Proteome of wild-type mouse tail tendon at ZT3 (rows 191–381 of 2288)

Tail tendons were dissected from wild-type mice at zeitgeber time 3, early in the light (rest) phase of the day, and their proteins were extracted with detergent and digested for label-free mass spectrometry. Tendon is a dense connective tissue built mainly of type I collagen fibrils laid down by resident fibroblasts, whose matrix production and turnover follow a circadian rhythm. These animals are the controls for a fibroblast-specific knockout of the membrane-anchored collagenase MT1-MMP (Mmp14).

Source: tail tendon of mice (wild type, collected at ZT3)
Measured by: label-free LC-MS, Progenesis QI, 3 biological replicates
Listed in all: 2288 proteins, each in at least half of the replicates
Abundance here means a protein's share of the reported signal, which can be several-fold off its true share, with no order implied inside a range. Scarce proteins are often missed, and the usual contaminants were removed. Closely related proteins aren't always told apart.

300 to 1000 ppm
Acetyl-CoA acetyltransferase, mitochondrial (Acat1); Alpha actinin 1a (Actn1); Annexin A1 (Anxa1); Sodium/potassium-transporting ATPase subunit alpha-1 (Atp1a1); Clathrin heavy chain 1 (Cltc); Dihydropyrimidinase-related protein 3 (Dpysl3); Eukaryotic translation initiation factor 2 subunit 3, X-linked (Eif2s3x); Epoxide hydrolase 1 (Ephx1); Hnrpa3 protein (Hnrnpa3); Stress-70 protein, mitochondrial (Hspa9); Integrin alpha-11 (Itga11); Protein KIAA0100 (Kiaa0100); Galectin-1 (Lgals1); Myosin-6 (Myh6); Unconventional myosin-Ig (Myo1g); Unconventional myosin-Va (Myo5a).
Phosphoglycerate kinase 1 (Pgk1); Peptidyl-prolyl cis-trans isomerase B (Ppib); Pre-mRNA-processing-splicing factor 8 (Prpf8); Polymerase I and transcript release factor (Ptrf); Pregnancy zone protein (Pzp); Uncharacterized protein C10orf62 homolog (Q80Y39); Ras-related protein Rab-5A (Rab5a); Ras-related protein Rab-5B (Rab5b); Serine protease inhibitor A3C (Serpina3c); Serine protease inhibitor A3M (Serpina3m); Serpin H1 (Serpinh1); VPS10 domain-containing receptor SorCS2 (Sorcs2); Tensin-3 (Tns3); TRIO and F-actin-binding protein (Triobp); Ubiquitin carboxyl-terminal hydrolase isozyme L1 (Uchl1).

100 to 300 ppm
Protein 2010300C02Rik (2010300C02Rik); ABC-type organic anion transporter ABCA8A (Abca8a); Aconitate hydratase, mitochondrial (Aco2); Long-chain-fatty-acid--CoA ligase 4 (Acsl4); Alpha-actinin-4 (Actn4); Fructose-bisphosphate aldolase (Aldoart2); Aly/REF export factor 2 (Alyref2); Ankyrin-2 (Ank2); Annexin A5 (Anxa5); Apolipoprotein A-IV (Apoa4); GTPase-activating protein for Cdc42 and Rac1 (Arhgap32); Actin-related protein 2/3 complex subunit 1B (Arpc1b); Methylglutaconyl-CoA hydratase, mitochondrial (Auh); Complement C3 (C3); Putative uncharacterized protein (Capg); T-complex protein 1 subunit beta (Cct2); T-complex protein 1 subunit gamma (Cct3); T-complex protein 1 subunit epsilon (Cct5); CDC16 cell division cycle 16 homolog (S. cerevisiae), isoform CRA_e (Cdc16); Cadherin 13 (Cdh13); Complement factor H (Cfh); Cofilin-1 (Cfl1); Chondroadherin (Chad); Chd9 protein (Chd9); Neural cell adhesion molecule L1-like protein (Chl1).
Cytoskeleton-associated protein 4 (Ckap4); Creatine kinase B-type (Ckb); Tetranectin (Clec3b); Collagen alpha-1(XVI) chain (Col16a1); Collagen alpha-1(IV) chain (Col4a1); Dihydropyrimidinase-related protein 1 (Crmp1); NADH-cytochrome b5 reductase (Cyb5r3); Cytoplasmic FMR1-interacting protein 1 (Cyfip1); Cytoplasmic FMR1-interacting protein 2 (Cyfip2); Dynactin subunit 6 (Dctn6); Dihydroorotate dehydrogenase (quinone), mitochondrial (Dhodh); Protein Dnah10 (Dnah10); Early endosome antigen 1 (Eea1); EH domain-containing protein 2 (Ehd2); Eukaryotic translation initiation factor 2 subunit 3, Y-linked (Eif2s3y); Gamma-enolase (Eno2); Beta-enolase (Eno3); Erythrocyte protein band 4.1-like 2 (Epb41l2); Bifunctional glutamate/proline--tRNA ligase (Eprs1); Eukaryotic peptide chain release factor subunit 1 (Etf1); Putative uncharacterized protein (F13a1); Peptidyl-prolyl cis-trans isomerase FKBP10 (Fkbp10); Filamin-B (Flnb); Vitamin D-binding protein (Gc); Nucleoside diphosphate kinase (Gm20390).
Protein Gm20547 (Gm20547); Gm4978; Glutathione S-transferase P 1 (Gstp1); Histone H1.1 (H1-1); H-2 class I histocompatibility antigen, K-K alpha chain (H2-K1); Hydroxyacylglutathione hydrolase, mitochondrial (Hagh); Hemoglobin subunit zeta (Hbz); HHIP-like protein 1 (Hhipl1); Hexokinase-2 (Hk2); Endoplasmin (Hsp90b1); Heat shock-related 70 kDa protein 2 (Hspa2); Putative uncharacterized protein (Hspa5); 60 kDa heat shock protein, mitochondrial (Hspd1); Serine protease HTRA2, mitochondrial (Htra2); Isocitrate dehydrogenase [NADP], mitochondrial (Idh2); Protein Ighg2c (Ighg2c); Ig mu chain C region (Ighm); Scaffold protein ILK (Ilk); MICOS complex subunit Mic60 (Immt); Inter-alpha-trypsin inhibitor heavy chain H3 (Itih3); Keratin, type II cytoskeletal 7 (Krt7); Laminin subunit alpha-4 (Lama4); Laminin subunit gamma-1 (Lamc1); L-lactate dehydrogenase A chain (Ldha); Galectin-3 (Lgals3).
Lpcat2 protein (Lpcat2); Low density lipoprotein receptor-related protein 1 (Lrp1); Leucine-rich repeat-containing protein 59 (Lrrc59); Microtubule-associated protein 1B (Map1b); Microtubule-associated protein (Mapt); Matrilin-2 (Matn2); Myelin basic protein (Mbp); Lactadherin (Mfge8); Murinoglobulin-1 (Mug1); Murinoglobulin-2 (Mug2); Myosin-10 (Myh10); Myosin-11 (Myh11); Myosin light chain 1/3, skeletal muscle isoform (Myl1); Unconventional myosin-Ic (Myo1c); Unconventional myosin-If (Myo1f); Nucleolin (Ncl); Nestin (Nes); Putative uncharacterized protein (Nono); Nucleobindin-1 (Nucb1); Nuclear mitotic apparatus protein 1 (Numa1); Ig gamma-2A chain C region secreted form (P01864); Prolyl 4-hydroxylase subunit alpha-1 (P4ha1); Pyruvate dehydrogenase E1 component subunit beta, mitochondrial (Pdhb); Pyruvate dehydrogenase protein X component, mitochondrial (Pdhx); Protein disulfide-isomerase A3 (Pdia3).
Protein disulfide-isomerase A4 (Pdia4); ENH isoform 3a (Pdlim5); Phosphatidylethanolamine-binding protein 1 (Pebp1); Profilin-1 (Pfn1); Phosphoglycerate mutase 1 (Pgam1); 6-phosphogluconate dehydrogenase, decarboxylating (Pgd); Prohibitin-2 (Phb2); 5'-3' exonuclease PLD3 (Pld3); Procollagen-lysine,2-oxoglutarate 5-dioxygenase 1 (Plod1); Plastin-3 (Pls3); Plexin-B2 (Plxnb2); Myelin P2 protein (Pmp2); Putative uncharacterized protein (Prdx5); Peroxiredoxin 6 (Prdx6); Bone marrow proteoglycan (Prg2); Prostacyclin synthase (Ptgis); Tyrosine-protein phosphatase non-receptor type 23 (Ptpn23); Rab11 family-interacting protein 1 (Rab11fip1); RAB18, member RAS oncogene family, isoform CRA_a (Rab18); DNA repair protein REV1 (Rev1); Putative uncharacterized protein (Rpl12); Putative uncharacterized protein (Rpl3); Large ribosomal subunit protein eL34 (Rpl34); 40S ribosomal protein S16 (Rps16); Small ribosomal subunit protein uS3 (Rps3).
Ras-related protein R-Ras2 (Rras2); Retinoid-inducible serine carboxypeptidase (Scpep1); SCY1-like 1 (S. cerevisiae), isoform CRA_a (Scyl1); 45 kDa calcium-binding protein (Sdf4); Protein transport protein Sec31A (Sec31a); Selenide, water dikinase 1 (Sephs1); Septin-5 (Septin5); Alpha-1-antitrypsin 1-5 (Serpina1e); Serine protease inhibitor A3N (Serpina3n); Splicing factor 3B subunit 1 (Sf3b1); Serine hydroxymethyltransferase, mitochondrial (Shmt2); S-phase kinase-associated protein 2 (Skp2); ADP/ATP translocase 1 (Slc25a4); ADP/ATP translocase 2 (Slc25a5); Superoxide dismutase [Cu-Zn] (Sod1); SPATA7 isoform (Spata7); MCG17902, isoform CRA_a (Srsf7); Protein-glutamine gamma-glutamyltransferase 2 (Tgm2); Thrombospondin-1 (Thbs1); Thimet oligopeptidase (Thop1); Transketolase (Tkt); Putative uncharacterized protein (Tln2); Tropomodulin-1 (Tmod1); Tenascin (Tnc); Mitochondrial import receptor subunit TOM40 homolog (Tomm40).
Tumor protein D54 (Tpd52l2); Triosephosphate isomerase (Tpi1); Heat shock protein 75 kDa, mitochondrial (Trap1); Tumor susceptibility gene 101 protein (Tsg101); Tubulin beta-1 chain (Tubb1); Ubiquilin-2 (Ubqln2); Synaptic vesicle membrane protein VAT-1 homolog (Vat1); Vinculin (Vcl); Transitional endoplasmic reticulum ATPase (Vcp); Chorein (Vps13c).